# Xenopus tropicalis denr (Density-regulated protein)

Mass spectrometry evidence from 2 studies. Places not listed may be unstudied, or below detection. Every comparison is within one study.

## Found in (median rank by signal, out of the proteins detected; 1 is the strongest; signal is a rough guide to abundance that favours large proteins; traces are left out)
- embryo  no. 1000 of 1900 (1 study)
- back skin  no. 1200 of 2100 (1 study)
- toe tip  no. 1600 of 2300 (1 study)

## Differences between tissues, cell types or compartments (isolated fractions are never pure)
- clawless outer toe tips vs back skin, in Xenopus tropicalis: 2.2x lower (n=3)